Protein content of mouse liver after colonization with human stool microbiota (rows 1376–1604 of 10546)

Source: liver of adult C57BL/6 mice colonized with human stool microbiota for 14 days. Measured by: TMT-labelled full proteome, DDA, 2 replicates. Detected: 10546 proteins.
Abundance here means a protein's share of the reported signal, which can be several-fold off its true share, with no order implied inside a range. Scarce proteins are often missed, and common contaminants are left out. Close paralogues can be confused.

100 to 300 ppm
Gmppb (Mannose-1-phosphate guanylyltransferase catalytic subunit beta); Sugt1 (Protein SGT1 homolog).

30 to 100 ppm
2210010C04Rik (RIKEN cDNA 2210010C04 gene); Abcb4 (Phosphatidylcholine translocator ABCB4); Abcg2 (Broad substrate specificity ATP-binding cassette transporter ABCG2); Add1 (Alpha-adducin); Aimp1 (Aminoacyl tRNA synthase complex-interacting multifunctional protein 1); Akt2 (RAC-beta serine/threonine-protein kinase); Ampd2 (AMP deaminase 2); Api5 (Apoptosis inhibitor 5); Aqp1 (Aquaporin-1); Arhgap1 (Rho GTPase-activating protein 1); Arpc1b (Actin-related protein 2/3 complex subunit 1B); Arpc5 (Actin-related protein 2/3 complex subunit 5); Asph (Aspartyl/asparaginyl beta-hydroxylase); Atad1 (Outer mitochondrial transmembrane helix translocase); Atg7 (Ubiquitin-like modifier-activating enzyme ATG7); Atl2 (Atlastin-2); Atp13a1 (Endoplasmic reticulum transmembrane helix translocase); Atp5mg (ATP synthase F(0) complex subunit g, mitochondrial); Atp6v0d1 (V-type proton ATPase subunit d 1); Atp6v1h (V-type proton ATPase subunit H); Bag6 (Large proline-rich protein BAG6); Baiap2 (BAR/IMD domain-containing adapter protein 2); Baz1b (Tyrosine-protein kinase BAZ1B); Ca5a (Carbonic anhydrase 5A, mitochondrial); Cab39 (Calcium-binding protein 39); Capn1 (Calpain-1 catalytic subunit); Capn2 (Calpain-2 catalytic subunit); Caskin1 (Caskin-1); Ccar2 (Cell cycle and apoptosis regulator protein 2).
Celf1 (CUGBP Elav-like family member 1); Cenpv (Centromere protein V); Chordc1 (Cysteine and histidine-rich domain-containing protein 1); Clic4 (Chloride intracellular channel protein 4); Clmn (Calmin); Cmah (Cytidine monophosphate-N-acetylneuraminic acid hydroxylase); Cnn3 (Calponin-3); Col1a1 (Collagen alpha-1(I) chain); Copg2 (Coatomer subunit gamma-2); Cops3 (COP9 signalosome complex subunit 3); Cops4 (COP9 signalosome complex subunit 4); Coq6 (Ubiquinone biosynthesis monooxygenase COQ6, mitochondrial); Coro1a (Coronin-1A); Crocc (Rootletin); Ctbp1 (C-terminal-binding protein 1); Ctsd (Cathepsin D); Ctsz (Cathepsin Z); Cubn (Cubilin); Cul2 (Cullin-2); Cul4a (Cullin-4A); Cul5 (Cullin-5); Cyp3a25 (Cytochrome P450 3A25); Cyp4a14 (Cytochrome P450 4A14); Dcps (m7GpppX diphosphatase); Ddx19a (ATP-dependent RNA helicase DDX19A); Dera (Deoxyribose-phosphate aldolase); Dhcr24 (Delta(24)-sterol reductase); Dhx30 (ATP-dependent RNA helicase DHX30); Dnajc19 (Mitochondrial import inner membrane translocase subunit TIM14).
Dnm2 (Dynamin-2); Ecsit (Evolutionarily conserved signaling intermediate in Toll pathway, mitochondrial); Eefsec (Selenocysteine-specific elongation factor); Eif1ax (Eukaryotic translation initiation factor 1A, X-chromosomal); Eif3f (Eukaryotic translation initiation factor 3 subunit F); Eif3m (Eukaryotic translation initiation factor 3 subunit M); Endog (Endonuclease G, mitochondrial); Entpd5 (Ectonucleoside triphosphate diphosphohydrolase 5); Eps15 (Epidermal growth factor receptor substrate 15); Eps8l2 (Epidermal growth factor receptor kinase substrate 8-like protein 2); Erlin2 (Erlin-2); F2 (Prothrombin); Faah (Fatty-acid amide hydrolase 1); Farp2 (FERM, ARHGEF and pleckstrin domain-containing protein 2); Fermt2 (Fermitin family homolog 2); Fkbp15 (FK506-binding protein 15); Fkbp5 (Peptidyl-prolyl cis-trans isomerase FKBP5); Flii (Protein flightless-1 homolog); Fxr1 (RNA-binding protein FXR1); Gapvd1 (GTPase-activating protein and VPS9 domain-containing protein 1); Gbf1 (Golgi-specific brefeldin A-resistance guanine nucleotide exchange factor 1); Gcc2 (GRIP and coiled-coil domain-containing protein 2); Gch1 (GTP cyclohydrolase 1); Gchfr (GTP cyclohydrolase 1 feedback regulatory protein); Gck (Hexokinase-4); Gfpt1 (Glutamine--fructose-6-phosphate aminotransferase [isomerizing] 1); Gimap4 (GTPase IMAP family member 4); Glg1 (Golgi apparatus protein 1); Gls (Glutaminase kidney isoform, mitochondrial).
Golga2 (Golgin subfamily A member 2); Golga3 (Golgin subfamily A member 3); Gripap1 (GRIP1-associated protein 1); Gstm7 (Glutathione S-transferase Mu 7); Gstt2 (Glutathione S-transferase theta-2); Gusb (Beta-glucuronidase); Hgs (Hepatocyte growth factor-regulated tyrosine kinase substrate); Hmga1 (High mobility group protein HMG-I/HMG-Y); Hmgb2 (High mobility group protein B2); Hnrnpf (Heterogeneous nuclear ribonucleoprotein F); Hnrnph1 (Heterogeneous nuclear ribonucleoprotein H); Hnrnpul1 (Heterogeneous nuclear ribonucleoprotein U-like protein 1); Hook3 (Protein Hook homolog 3); Hspa1b (Heat shock 70 kDa protein 1B); Iah1 (Isoamyl acetate-hydrolyzing esterase 1 homolog); Idi1 (Isopentenyl-diphosphate Delta-isomerase 1); Ido2 (Indoleamine 2,3-dioxygenase 2); Ighm (Immunoglobulin heavy constant mu); Iqgap1 (Ras GTPase-activating-like protein IQGAP1); Irf3 (Interferon regulatory factor 3); Irgm1 (Immunity-related GTPase family M protein 1); Itgb1 (Integrin beta-1); Itih1 (Inter-alpha-trypsin inhibitor heavy chain H1); Itpr2 (Inositol 1,4,5-trisphosphate-gated calcium channel ITPR2); Klkb1 (Plasma kallikrein); Kpna3 (Importin subunit alpha-4); Lamp2 (Lysosome-associated membrane glycoprotein 2); Lgals1 (Galectin-1); Lrrc47 (Leucine-rich repeat-containing protein 47).
Mecr (Enoyl-[acyl-carrier-protein] reductase, mitochondrial); Mmab (Corrinoid adenosyltransferase MMAB); Mprip (Myosin phosphatase Rho-interacting protein); Mrps22 (Small ribosomal subunit protein mS22); Mrps5 (Small ribosomal subunit protein uS5m); Mta2 (Metastasis-associated protein MTA2); Mtap (S-methyl-5'-thioadenosine phosphorylase); Mtarc1 (Mitochondrial amidoxime-reducing component 1); Mtdh (Protein LYRIC); Mtrex (Exosome RNA helicase MTR4); Mtx1 (Metaxin-1); Myo1e (Unconventional myosin-Ie); Myo7b (Unconventional myosin-VIIb); Nat8f2 (N-acetyltransferase family 8 member 2); Ncln (BOS complex subunit NCLN); Ndufb2 (NADH dehydrogenase [ubiquinone] 1 beta subcomplex subunit 2, mitochondrial); Ndufs6 (NADH dehydrogenase [ubiquinone] iron-sulfur protein 6, mitochondrial); Nfs1 (Cysteine desulfurase); Nolc1 (Nucleolar and coiled-body phosphoprotein 1); Nucks1 (Nuclear ubiquitous casein and cyclin-dependent kinase substrate 1); Nup93 (Nuclear pore complex protein Nup93); Osbp (Oxysterol-binding protein 1); Osbpl8 (Oxysterol-binding protein-related protein 8); Oxr1 (Oxidation resistance protein 1); Pacsin3 (Protein kinase C and casein kinase II substrate protein 3); Pafah2 (Platelet-activating factor acetylhydrolase 2, cytoplasmic); Parp1 (Poly [ADP-ribose] polymerase 1); Pdhx (Pyruvate dehydrogenase protein X component, mitochondrial); Pdk2 ([Pyruvate dehydrogenase (acetyl-transferring)] kinase isozyme 2, mitochondrial).
Pdxdc1 (Pyridoxal-dependent decarboxylase domain-containing protein 1); Pepd (Xaa-Pro dipeptidase); Pfkl (ATP-dependent 6-phosphofructokinase, liver type); Plcb1 (1-phosphatidylinositol 4,5-bisphosphate phosphodiesterase beta-1); Plin2 (Perilipin-2); Plin3 (Perilipin-3); Pnpla8 (Calcium-independent phospholipase A2-gamma); Pnpt1 (Polyribonucleotide nucleotidyltransferase 1, mitochondrial); Poldip2 (Polymerase delta-interacting protein 2); Polr2a (DNA-directed RNA polymerase II subunit RPB1); Ppfia3 (Liprin-alpha-3); Ppl (Periplakin); Ppm1b (Protein phosphatase 1B); Ppp1r12a (Protein phosphatase 1 regulatory subunit 12A); Prelp (Prolargin); Prkar1a (cAMP-dependent protein kinase type I-alpha regulatory subunit); Prrc2a (Protein PRRC2A); Psd3 (PH and SEC7 domain-containing protein 3); Ptcd3 (Small ribosomal subunit protein mS39); Ptpn23 (Tyrosine-protein phosphatase non-receptor type 23); Pura (Transcriptional activator protein Pur-alpha); Pygm (Glycogen phosphorylase, muscle form); Rab3gap2 (Rab3 GTPase-activating protein non-catalytic subunit); Rab7a (Ras-related protein Rab-7a); Rabep1 (Rab GTPase-binding effector protein 1); Raly (RNA-binding protein Raly); Rbm14 (RNA-binding protein 14); Rbm5 (RNA-binding protein 5); RTRAF (RNA transcription, translation and transport factor protein).
Ruvbl2 (RuvB-like 2); Ryr2 (Ryanodine receptor 2); S100a13 (Protein S100-A13); Sc5d (Lathosterol oxidase); Scamp3 (Secretory carrier-associated membrane protein 3); Scfd1 (Sec1 family domain-containing protein 1); Scrn2 (Secernin-2); Sdhc (Succinate dehydrogenase cytochrome b560 subunit, mitochondrial); Selenoo (Protein adenylyltransferase SelO, mitochondrial); Septin2 (Septin-2); Serpina1b (Alpha-1-antitrypsin 1-2); Serpinf2 (Alpha-2-antiplasmin); Set (Protein SET); Sf3a1 (Splicing factor 3A subunit 1); Shpk (Sedoheptulokinase); Slc25a23 (Mitochondrial adenyl nucleotide antiporter SLC25A23); Slc39a7 (Zinc transporter SLC39A7); Slco2b1 (Solute carrier organic anion transporter family member 2B1); Slk (STE20-like serine/threonine-protein kinase); Slmap (Sarcolemmal membrane-associated protein); Sltm (SAFB-like transcription modulator); Snrnp70 (U1 small nuclear ribonucleoprotein 70 kDa); Snrpd2 (Small nuclear ribonucleoprotein Sm D2); Sorbs1 (Sorbin and SH3 domain-containing protein 1); Srp14 (Signal recognition particle 14 kDa protein); Srsf1 (Serine/arginine-rich splicing factor 1); Steap4 (Metalloreductase STEAP4); Strap (Serine-threonine kinase receptor-associated protein); Stt3b (Dolichyl-diphosphooligosaccharide--protein glycosyltransferase subunit STT3B).
Sugct (Succinyl-CoA:glutarate CoA-transferase); Syngap1 (Ras/Rap GTPase-activating protein SynGAP); Taco1 (Translational activator of cytochrome c oxidase 1); Taf15 (TAF15 RNA polymerase II, TATA box binding protein (TBP)-associated factor); Taok3 (Serine/threonine-protein kinase TAO3); Tbca (Tubulin-specific chaperone A); Tbrg4 (FAST kinase domain-containing protein 4); Thop1 (Thimet oligopeptidase); Tmem30a (Cell cycle control protein 50A); Tmem33 (Transmembrane protein 33); Tpd52l2 (Tumor protein D54); Tpm4 (Tropomyosin alpha-4 chain); Trnt1 (CCA tRNA nucleotidyltransferase 1, mitochondrial); Ubtf (Nucleolar transcription factor 1); Ubxn4 (UBX domain-containing protein 4); Ugt3a1 (UDP-glucuronosyltransferase 3A1); Usp24 (Ubiquitin carboxyl-terminal hydrolase 24); Usp4 (Ubiquitin carboxyl-terminal hydrolase 4); Usp7 (Ubiquitin carboxyl-terminal hydrolase 7); Vsnl1 (Visinin-like protein 1); Wdfy3 (WD repeat and FYVE domain-containing protein 3); Xpo7 (Exportin-7); Zc3hav1 (Zinc finger CCCH-type antiviral protein 1); Zyx (Zyxin).